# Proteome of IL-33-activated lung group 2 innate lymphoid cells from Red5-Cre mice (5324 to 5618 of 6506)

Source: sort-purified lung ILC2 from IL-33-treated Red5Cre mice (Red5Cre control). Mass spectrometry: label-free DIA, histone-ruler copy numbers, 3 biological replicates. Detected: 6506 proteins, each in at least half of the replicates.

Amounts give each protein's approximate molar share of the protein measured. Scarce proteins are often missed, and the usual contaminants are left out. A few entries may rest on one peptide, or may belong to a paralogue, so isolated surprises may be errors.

| symbol | protein | amount (ppm) |
| --- | --- | --- |
| Acp2 | Lysosomal acid phosphatase | 0.39 |
| Gramd1a | Protein Aster-A | 0.39 |
| Ddx11 | ATP-dependent DNA helicase DDX11 | 0.39 |
| Gfi1 | Zinc finger protein Gfi-1 | 0.39 |
| Haus2 | HAUS augmin-like complex subunit 2 | 0.39 |
| Gba2 | Non-lysosomal glucosylceramidase | 0.38 |
| F8a1 | 40-kDa huntingtin-associated protein | 0.38 |
| Paxip1 | PAX-interacting protein 1 | 0.38 |
| Snrk | SNF-related serine/threonine-protein kinase | 0.38 |
| Ss18 | Protein SSXT | 0.38 |
| Ogg1 | N-glycosylase/DNA lyase | 0.38 |
| Pole | DNA polymerase epsilon catalytic subunit A | 0.38 |
| Slc35a3 | UDP-N-acetylglucosamine transporter | 0.38 |
| Mast3 | Microtubule-associated serine/threonine-protein kinase 3 | 0.38 |
| Bud13 | BUD13 homolog | 0.38 |
| Ctdsp1 | Carboxy-terminal domain RNA polymerase II polypeptide A small phosphatase 1 | 0.38 |
| Aptx | Aprataxin | 0.38 |
| Ddhd2 | Triacylglycerol hydrolase DDHD2 | 0.38 |
| Slc39a7 | Zinc transporter SLC39A7 | 0.38 |
| Galnt6 | Polypeptide N-acetylgalactosaminyltransferase 6 | 0.38 |
| Adcy7 | Adenylate cyclase type 7 | 0.37 |
| Anapc10 | Anaphase-promoting complex subunit 10 | 0.37 |
| Napsa | Napsin-A | 0.37 |
| Q5XFZ0 | UPF0711 protein C18orf21 homolog | 0.37 |
| Mis12 | Protein MIS12 homolog | 0.37 |
| Rapgef1 | Rap guanine nucleotide exchange factor (GEF) 1 | 0.37 |
| Polr3a | DNA-directed RNA polymerase subunit | 0.37 |
| Brpf1 | Peregrin | 0.37 |
| Lilrb4a | Leukocyte immunoglobulin-like receptor subfamily B member 4A | 0.37 |
| Ppm1d | Protein phosphatase 1D | 0.37 |
| Cnnm2 | Metal transporter CNNM2 | 0.37 |
| Cmc4 | Cx9C motif-containing protein 4 | 0.37 |
| Ehmt1 | Histone-lysine N-methyltransferase EHMT1 | 0.37 |
| Furin | Furin | 0.37 |
| Peak1 | Inactive tyrosine-protein kinase PEAK1 | 0.37 |
| Vps13a | Intermembrane lipid transfer protein VPS13A | 0.37 |
| Kntc1 | Kinetochore-associated protein 1 | 0.37 |
| Ikzf2 | Zinc finger protein Helios | 0.37 |
| Rap2a | Ras-related protein Rap-2a | 0.36 |
| Stx16 | Syntaxin-16 | 0.36 |
| Syne1 | Nesprin-1 | 0.36 |
| Spout1 | 28S rRNA (uridine-N(3))-methyltransferase | 0.36 |
| Slc25a16 | Solute carrier family 25 member 16 | 0.36 |
| Chst12 | Carbohydrate sulfotransferase 12 | 0.36 |
| Znhit6 | Box C/D snoRNA protein 1 | 0.36 |
| Fbxo45 | F-box/SPRY domain-containing protein 1 | 0.36 |
| Pcgf5 | Polycomb group RING finger protein 5 | 0.36 |
| Ears2 | Nondiscriminating glutamyl-tRNA synthetase EARS2, mitochondrial | 0.36 |
| Emsy | BRCA2-interacting transcriptional repressor EMSY | 0.36 |
| Bad | Bcl2-associated agonist of cell death | 0.36 |
| Fiz1 | Flt3-interacting zinc finger protein 1 | 0.36 |
| Mocs2 | Molybdopterin synthase catalytic subunit | 0.36 |
| Fra10ac1 | Protein FRA10AC1 homolog | 0.36 |
| Rint1 | RAD50-interacting protein 1 | 0.36 |
| Ccdc59 | Thyroid transcription factor 1-associated protein 26 | 0.36 |
| Setdb2 | Histone-lysine N-methyltransferase SETDB2 | 0.35 |
| Baz2a | Bromodomain adjacent to zinc finger domain protein 2A | 0.35 |
| Fbxo38 | F-box only protein 38 | 0.35 |
| Ubap1 | Ubiquitin-associated protein 1 | 0.35 |
| Trim32 | E3 ubiquitin-protein ligase TRIM32 | 0.35 |
| Pik3ca | Phosphatidylinositol 4,5-bisphosphate 3-kinase catalytic subunit alpha isoform | 0.35 |
| Anks1a | Ankyrin repeat and SAM domain-containing protein 1A | 0.35 |
| Tyk2 | Non-receptor tyrosine-protein kinase TYK2 | 0.35 |
| Rabep1 | Rab GTPase-binding effector protein 1 | 0.35 |
| Mpv17 | Mitochondrial inner membrane protein Mpv17 | 0.35 |
| Bloc1s2 | Biogenesis of lysosome-related organelles complex 1 subunit 2 | 0.35 |
| Dohh | Deoxyhypusine hydroxylase | 0.35 |
| Prkra | Interferon-inducible double-stranded RNA-dependent protein kinase activator A | 0.35 |
| Dolk | Dolichol kinase | 0.35 |
| Erich1 | Glutamate-rich 1 | 0.35 |
| Tpst2 | Protein-tyrosine sulfotransferase 2 | 0.35 |
| Chek1 | Serine/threonine-protein kinase Chk1 | 0.35 |
| Znf330 | Zinc finger protein 330 | 0.35 |
| Crcp | DNA-directed RNA polymerase III subunit RPC9 | 0.35 |
| Dnajc24 | DnaJ homolog subfamily C member 24 | 0.35 |
| Grsf1 | G-rich sequence factor 1 | 0.35 |
| Alg1 | Chitobiosyldiphosphodolichol beta-mannosyltransferase | 0.35 |
| Bicral | BRD4-interacting chromatin-remodeling complex-associated protein-like | 0.34 |
| Dgke | Diacylglycerol kinase epsilon | 0.34 |
| Dhx40 | Probable ATP-dependent RNA helicase DHX40 | 0.34 |
| Rimoc1 | RAB7A-interacting MON1-CCZ1 complex subunit 1 | 0.34 |
| Rnf6 | E3 ubiquitin-protein ligase RNF6 | 0.34 |
| mt-Co3 | Cytochrome c oxidase subunit 3 | 0.34 |
| Gtpbp8 | GTP-binding protein 8 | 0.34 |
| Lpgat1 | Acyl-CoA:lysophosphatidylglycerol acyltransferase 1 | 0.34 |
| Aar2 | Protein AAR2 homolog | 0.34 |
| Lmbrd1 | Lysosomal cobalamin transport escort protein LMBD1 | 0.34 |
| Ar | Androgen receptor | 0.34 |
| Ltv1 | Protein LTV1 homolog | 0.34 |
| Atm | Serine-protein kinase ATM | 0.34 |
| Hacl1 | 2-hydroxyacyl-CoA lyase 1 | 0.34 |
| Mettl6 | tRNA N(3)-cytidine methyltransferase METTL6 | 0.34 |
| Marcks | Myristoylated alanine-rich C-kinase substrate | 0.34 |
| Phf12 | PHD finger protein 12 | 0.34 |
| Odf2 | Outer dense fiber protein 2 | 0.34 |
| Cox19 | Cytochrome c oxidase assembly protein COX19 | 0.34 |
| Map3k4 | Mitogen-activated protein kinase kinase kinase 4 | 0.34 |
| Msl2 | E3 ubiquitin-protein ligase MSL2 | 0.34 |
| Zfp91 | E3 ubiquitin-protein ligase ZFP91 | 0.34 |
| Sdcbp | Syntenin-1 | 0.34 |
| Kdm6a | Lysine-specific demethylase 6A | 0.34 |
| Ppbp | Chemokine subfamily B Cys-X-Cys | 0.34 |
| Naf1 | H/ACA ribonucleoprotein complex non-core subunit NAF1 | 0.34 |
| Ydjc | Carbohydrate deacetylase | 0.33 |
| St3gal1 | CMP-N-acetylneuraminate-beta-galactosamide-alpha-2,3-sialyltransferase 1 | 0.33 |
| Aldh6a1 | Methylmalonate-semialdehyde/malonate-semialdehyde dehydrogenase [acylating], mitochondrial | 0.33 |
| Rnf146 | E3 ubiquitin-protein ligase RNF146 | 0.33 |
| Jmjd7 | Bifunctional peptidase and (3S)-lysyl hydroxylase Jmjd7 | 0.33 |
| Trip11 | Thyroid hormone receptor interactor 11 | 0.33 |
| Ephx1 | Epoxide hydrolase 1 | 0.33 |
| Trmt10a | tRNA methyltransferase 10 homolog A | 0.33 |
| Plekha1 | Pleckstrin homology domain-containing family A member 1 | 0.33 |
| H2bc12 | Histone H2B type 1-K | 0.33 |
| Prkd3 | Serine/threonine-protein kinase D3 | 0.33 |
| Gskip | GSK3B-interacting protein | 0.33 |
| Retnlg | Resistin-like gamma | 0.33 |
| Dph7 | Diphthine methyltransferase | 0.33 |
| Thada | tRNA (32-2'-O)-methyltransferase regulator THADA | 0.33 |
| Tmem201 | Transmembrane protein 201 | 0.33 |
| Dym | Dymeclin | 0.33 |
| Nedd9 | Enhancer of filamentation 1 | 0.33 |
| Marf1 | Meiosis regulator and mRNA stability factor 1 | 0.33 |
| Cnnm3 | Metal transporter CNNM3 | 0.32 |
| Ankrd40 | Ankyrin repeat domain-containing protein 40 | 0.32 |
| Mcam | Cell surface glycoprotein MUC18 | 0.32 |
| Mideas | ELM2 and Myb/SANT-like domain-containing 1 | 0.32 |
| Tnrc6b | Trinucleotide repeat-containing gene 6B protein | 0.32 |
| Btd | Biotinidase | 0.32 |
| Rbm15b | Putative RNA-binding protein 15B | 0.32 |
| Ctbs | Di-N-acetylchitobiase | 0.32 |
| Traf3 | TNF receptor-associated factor 3 | 0.32 |
| Sec24a | Protein transport protein Sec24A | 0.32 |
| Atf7 | Cyclic AMP-dependent transcription factor ATF-7 | 0.32 |
| Ogfod1 | Prolyl 3-hydroxylase OGFOD1 | 0.32 |
| Morc2a | ATPase MORC2A | 0.32 |
| Haspin | Serine/threonine-protein kinase haspin | 0.32 |
| Ap4m1 | AP-4 complex subunit mu-1 | 0.32 |
| Ctnnd1 | Catenin delta-1 | 0.32 |
| Kdm5a | Lysine-specific demethylase 5A | 0.32 |
| Trim59 | Tripartite motif-containing protein 59 | 0.32 |
| Rab39b | Ras-related protein Rab-39B | 0.32 |
| Pnisr | Arginine/serine-rich protein PNISR | 0.32 |
| Oxnad1 | Oxidoreductase NAD-binding domain-containing protein 1 | 0.32 |
| Urb2 | URB2 ribosome biogenesis 2 homolog (S. cerevisiae) | 0.32 |
| Afg1l | AFG1-like ATPase | 0.32 |
| Telo2 | Telomere length regulation protein TEL2 homolog | 0.32 |
| Chchd6 | MICOS complex subunit Mic25 | 0.31 |
| C4b | Complement C4-B | 0.31 |
| Shprh | E3 ubiquitin-protein ligase SHPRH | 0.31 |
| Gid8 | Glucose-induced degradation protein 8 homolog | 0.31 |
| B4galt7 | Beta-1,4-galactosyltransferase 7 | 0.31 |
| Ano6 | Anoctamin-6 | 0.31 |
| Zfp62 | Zinc finger protein 62 | 0.31 |
| Gemin8 | Gem-associated protein 8 | 0.31 |
| Smg1 | Serine/threonine-protein kinase SMG1 | 0.31 |
| Igf2r | Cation-independent mannose-6-phosphate receptor | 0.31 |
| Ankrd52 | Serine/threonine-protein phosphatase 6 regulatory ankyrin repeat subunit C | 0.31 |
| Spc25 | Kinetochore protein Spc25 | 0.31 |
| Eral1 | GTPase Era, mitochondrial | 0.31 |
| Atg16l1 | Autophagy-related protein 16-1 | 0.31 |
| Epm2aip1 | EPM2A-interacting protein 1 | 0.31 |
| Ncoa6 | Nuclear receptor coactivator 6 | 0.31 |
| Nrde2 | Nuclear exosome regulator NRDE2 | 0.31 |
| Cic | Protein capicua homolog | 0.31 |
| Mcur1 | Mitochondrial calcium uniporter regulator 1 | 0.31 |
| Rbl1 | Retinoblastoma-like protein 1 | 0.3 |
| Plpp6 | Polyisoprenoid diphosphate/phosphate phosphohydrolase PLPP6 | 0.3 |
| Kat6a | Histone acetyltransferase KAT6A | 0.3 |
| Ifrd2 | Interferon-related developmental regulator 2 | 0.3 |
| Zyg11b | Protein zyg-11 homolog B | 0.3 |
| Dis3l | DIS3-like exonuclease 1 | 0.3 |
| Borcs6 | BLOC-1-related complex subunit 6 | 0.3 |
| Mtrf1l | Peptide chain release factor 1-like, mitochondrial | 0.3 |
| Ttc13 | Tetratricopeptide repeat domain 13 | 0.3 |
| Radx | RPA-related protein RADX | 0.3 |
| Fcgr3 | Low affinity immunoglobulin gamma Fc region receptor III | 0.3 |
| Dtnbp1 | Dysbindin | 0.3 |
| Malt1 | Mucosa-associated lymphoid tissue lymphoma translocation protein 1 homolog | 0.3 |
| H2-DMa | Class II histocompatibility antigen, M alpha chain | 0.3 |
| Nqo1 | NAD(P)H dehydrogenase [quinone] 1 | 0.3 |
| B3gat3 | Galactosylgalactosylxylosylprotein 3-beta-glucuronosyltransferase 3 | 0.3 |
| Znf280c | Zinc finger protein 280C | 0.3 |
| Polr3e | DNA-directed RNA polymerase III subunit RPC5 | 0.3 |
| Timm17a | Mitochondrial import inner membrane translocase subunit Tim17-A | 0.3 |
| Flnc | Filamin-C | 0.3 |
| Snx4 | Sorting nexin-4 | 0.3 |
| Banp | Protein BANP | 0.3 |
| Setdb1 | Histone-lysine N-methyltransferase SETDB1 | 0.3 |
| Mtss1 | Protein MTSS 1 | 0.3 |
| Lgmn | Legumain | 0.3 |
| Tdg | G/T mismatch-specific thymine DNA glycosylase | 0.3 |
| Med28 | Mediator of RNA polymerase II transcription subunit 28 | 0.3 |
| Serpind1 | Heparin cofactor 2 | 0.3 |
| Gpr89 | Golgi pH regulator | 0.3 |
| Saysd1 | SAYSvFN domain-containing protein 1 | 0.3 |
| Minpp1 | Multiple inositol polyphosphate phosphatase 1 | 0.3 |
| Znf219 | Zinc finger protein 219 | 0.29 |
| Fam241b | Protein FAM241B | 0.29 |
| Rad17 | Cell cycle checkpoint protein RAD17 | 0.29 |
| Dicer1 | Endoribonuclease Dicer | 0.29 |
| Mettl17 | Ribosome assembly protein METTL17, mitochondrial | 0.29 |
| Tlk2 | Serine/threonine-protein kinase tousled-like 2 | 0.29 |
| Znf865 | Zinc finger protein 865 | 0.29 |
| Prmt7 | Protein arginine N-methyltransferase 7 | 0.29 |
| Leng1 | Leukocyte receptor cluster member 1 homolog | 0.29 |
| Abhd13 | Protein ABHD13 | 0.29 |
| Gcc1 | GRIP and coiled-coil domain-containing protein 1 | 0.29 |
| Ino80 | Chromatin-remodeling ATPase INO80 | 0.28 |
| Taf3 | Transcription initiation factor TFIID subunit 3 | 0.28 |
| Mon1b | Vacuolar fusion protein MON1 homolog B | 0.28 |
| Terf1 | Telomeric repeat-binding factor 1 | 0.28 |
| Fkbp11 | Peptidyl-prolyl cis-trans isomerase FKBP11 | 0.28 |
| Trappc10 | Trafficking protein particle complex subunit 10 | 0.28 |
| Phf20l1 | PHD finger protein 20-like protein 1 | 0.28 |
| Atg4a | Cysteine protease ATG4A | 0.28 |
| Foxo1 | Forkhead box protein O1 | 0.28 |
| Sin3b | Paired amphipathic helix protein Sin3b | 0.28 |
| Sftpa1 | Pulmonary surfactant-associated protein A | 0.28 |
| Pced1b | PC-esterase domain-containing protein 1B | 0.28 |
| Lrrc41 | Leucine-rich repeat-containing protein 41 | 0.28 |
| Tdrkh | Tudor and KH domain-containing protein | 0.28 |
| Sergef | Secretion-regulating guanine nucleotide exchange factor | 0.28 |
| Pik3ap1 | Phosphoinositide 3-kinase adapter protein 1 | 0.28 |
| Adat1 | tRNA-specific adenosine deaminase 1 | 0.28 |
| Dnajc21 | DnaJ homolog subfamily C member 21 | 0.28 |
| Dhrsx | Polyprenol dehydrogenase | 0.28 |
| Rab11fip5 | Rab11 family-interacting protein 5 | 0.28 |
| Ammecr1l | AMMECR1-like protein | 0.28 |
| Kansl3 | KAT8 regulatory NSL complex subunit 3 | 0.28 |
| Sacs | Sacsin | 0.28 |
| Rps6kb1 | Ribosomal protein S6 kinase beta-1 | 0.27 |
| Ucp2 | Dicarboxylate carrier UCP2 | 0.27 |
| Mmp25 | Matrix metalloproteinase-25 | 0.27 |
| Tbc1d2 | TBC1 domain family member 2A | 0.27 |
| Rasa2 | Ras GTPase-activating protein 2 | 0.27 |
| Ciz1 | CDKN1A-interacting zinc finger protein 1 | 0.27 |
| Haao | 3-hydroxyanthranilate 3,4-dioxygenase | 0.27 |
| Itm2c | Integral membrane protein 2C | 0.27 |
| Rbfa | Putative ribosome-binding factor A, mitochondrial | 0.27 |
| C1qb | Complement C1q subcomponent subunit B | 0.27 |
| Pstk | L-seryl-tRNA(Sec) kinase | 0.27 |
| Gse1 | Genetic suppressor element 1 | 0.27 |
| C1qc | Complement C1q subcomponent subunit C | 0.27 |
| Pcm1 | Pericentriolar material 1 protein | 0.27 |
| Usp46/Usp12 | Ubiquitin carboxyl-terminal hydrolase 46 | 0.27 |
| Pank3 | Pantothenate kinase 3 | 0.27 |
| Spen | Msx2-interacting protein | 0.27 |
| Tent2 | Poly(A) RNA polymerase GLD2 | 0.27 |
| Alg11 | GDP-Man:Man(3)GlcNAc(2)-PP-Dol alpha-1,2-mannosyltransferase | 0.27 |
| Sphk2 | Sphingosine kinase 2 | 0.27 |
| Sepsecs | O-phosphoseryl-tRNA(Sec) selenium transferase | 0.27 |
| Msantd2 | Myb/SANT-like DNA-binding domain-containing protein 2 | 0.27 |
| Exoc6b | Exocyst complex component 6B | 0.26 |
| Dsg3 | Desmoglein-3 | 0.26 |
| Kifap3 | Kinesin-associated protein 3 | 0.26 |
| Gna14 | Guanine nucleotide-binding protein subunit alpha-14 | 0.26 |
| Map4k4 | Mitogen-activated protein kinase kinase kinase kinase 4 | 0.26 |
| Mfap2 | Microfibrillar-associated protein 2 | 0.26 |
| Aifm2 | Ferroptosis suppressor protein 1 | 0.26 |
| Ubn1 | Ubinuclein-1 | 0.26 |
| Fam76a | Protein FAM76A | 0.26 |
| Tor1aip2 | Torsin-1A-interacting protein 2, isoform IFRG15 | 0.26 |
| Map3k3 | Mitogen-activated protein kinase kinase kinase 3 | 0.26 |
| Il4i1 | L-amino-acid oxidase | 0.26 |
| Riok2 | Serine/threonine-protein kinase RIO2 | 0.26 |
| Relch | RAB11-binding protein RELCH | 0.26 |
| Pomp | Proteasome maturation protein | 0.26 |
| Mipep | Mitochondrial intermediate peptidase | 0.26 |
| Ralbp1 | RalA-binding protein 1 | 0.26 |
| Slc12a2 | Solute carrier family 12 member 2 | 0.26 |
| Il17rb | Interleukin-17 receptor B | 0.26 |
| Edem3 | ER degradation-enhancing alpha-mannosidase-like protein 3 | 0.26 |
| Gbp5 | Guanylate-binding protein 5 | 0.26 |
| Ighm | Immunoglobulin heavy constant mu | 0.26 |
| Eps8 | Epidermal growth factor receptor kinase substrate 8 | 0.26 |
| Cep57 | Centrosomal protein of 57 kDa | 0.25 |
| Bltp3b | Bridge-like lipid transfer protein family member 3B | 0.25 |
| Fam210b | Protein FAM210B, mitochondrial | 0.25 |
| Atg16l2 | Protein Atg16l2 | 0.25 |
| Lars2 | Probable leucine--tRNA ligase, mitochondrial | 0.25 |
| Mark3 | MAP/microtubule affinity-regulating kinase 3 | 0.25 |
| Pacc1 | Proton-activated chloride channel | 0.25 |
| Atp8a1 | Phospholipid-transporting ATPase IA | 0.25 |
| Prmt9 | Protein arginine N-methyltransferase 9 | 0.25 |
| Tacc3 | Transforming acidic coiled-coil-containing protein 3 | 0.25 |
| Slc9a6 | Sodium/hydrogen exchanger 6 | 0.25 |
| Erlec1 | Endoplasmic reticulum lectin 1 | 0.25 |
| Atp11c | Phospholipid-transporting ATPase 11C | 0.25 |
| Poglut2 | Protein O-glucosyltransferase 2 | 0.25 |
| Vps41 | Vacuolar protein sorting-associated protein 41 homolog | 0.25 |
| Ighg1 | Ig gamma-1 chain C region secreted form | 0.25 |
| Nktr | NK-tumor recognition protein | 0.25 |
| Phactr4 | Phosphatase and actin regulator 4 | 0.25 |
| Fig4 | Polyphosphoinositide phosphatase | 0.25 |
| Nom1 | Nucleolar MIF4G domain-containing protein 1 | 0.25 |